# Trypanosoma brucei Tb927.8.1320 (hypothetical protein, conserved) [Tb927.8.1320:mRNA-p1]

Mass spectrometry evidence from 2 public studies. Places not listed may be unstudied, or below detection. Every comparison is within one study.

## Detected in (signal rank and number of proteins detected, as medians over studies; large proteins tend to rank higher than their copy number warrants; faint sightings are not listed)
- cultured cells — rank 1900 of 3600 (1 study)
- bloodstream form — rank 2500 of 3900 (1 study)

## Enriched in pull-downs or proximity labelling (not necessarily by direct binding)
- CARP3-BirA* proximity labelling vs control [streptavidin pull-downs from Trypanosoma brucei bloodstream forms]: quantified only in CARP3-BirA* (n=3)